TG 16:0_18:2_8:0

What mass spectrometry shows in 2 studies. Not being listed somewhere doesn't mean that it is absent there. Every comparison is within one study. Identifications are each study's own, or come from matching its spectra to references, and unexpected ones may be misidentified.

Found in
* blood plasma (Homo sapiens)  1 study
* liver (Mus musculus)  1 study
* liver tumor (Mus musculus)  1 study